== histone cluster 1 H1 family member b (HIST1H1B), Homo sapiens ==

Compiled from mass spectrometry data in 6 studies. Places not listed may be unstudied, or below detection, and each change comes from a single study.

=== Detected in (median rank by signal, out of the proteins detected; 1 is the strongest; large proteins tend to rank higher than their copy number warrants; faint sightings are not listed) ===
- NALM-6 cells [#25 of 8100 (1 study)]
- ReN-derived astrocytes [#96 of 2300 (1 study)]
- brain microvascular endothelial cells [#340 of 4400 (2 studies, 190 to 490)]

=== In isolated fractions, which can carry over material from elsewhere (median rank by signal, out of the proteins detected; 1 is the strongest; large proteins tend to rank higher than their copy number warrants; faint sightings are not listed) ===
- brain microvascular endothelial cells, extracellular vesicles [#66 of 2900 (1 study)]
- HCC4018 cells, culture medium [#340 of 1500 (1 study)]

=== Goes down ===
- day 59 duct-like organoids vs day 13 pancreatic progenitors, in pancreatic cells differentiated in vitro from human embryonic stem cell line HUES8: 2.1-fold (n=3)